## N-alpha-acetyltransferase 50 (naa50), Danio rerio

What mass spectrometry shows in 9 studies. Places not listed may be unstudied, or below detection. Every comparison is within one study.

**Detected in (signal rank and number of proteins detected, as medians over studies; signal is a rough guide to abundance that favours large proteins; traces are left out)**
retina [#580 of 1300 (1 study)]
embryo [#1100 of 3800 (3 studies, 370 to 1100)]
larval trunk [#1400 of 5700 (1 study)]
PAC2 cells [#1500 of 6400 (1 study)]
ventricle [#1700 of 5000 (1 study)]
atrium [#1800 of 5300 (1 study)]
sperm [#1800 of 4700 (1 study)]
liver [#2200 of 5200 (1 study)]

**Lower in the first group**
day 28 (late stationary phase) vs day 4 (early exponential phase), in zebrafish PAC2 embryonic cell line cultured cells: 1.5-fold (n=3)